# Drosophila melanogaster l(2)06225 (ATP synthase subunit)

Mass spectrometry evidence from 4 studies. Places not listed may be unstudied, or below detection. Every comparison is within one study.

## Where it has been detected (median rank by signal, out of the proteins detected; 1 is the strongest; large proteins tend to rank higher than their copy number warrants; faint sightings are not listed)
* whole body	no. 190 of 3100 (1 study)
* female reproductive tract	no. 230 of 1700 (1 study)
* male accessory gland	no. 440 of 1500 (1 study)
* S2R+ cells	no. 1500 of 4200 (1 study)

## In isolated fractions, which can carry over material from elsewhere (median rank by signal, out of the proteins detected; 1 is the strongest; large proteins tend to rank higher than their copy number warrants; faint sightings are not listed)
* S2 cells, lipid droplets	no. 500 of 4100 (1 study)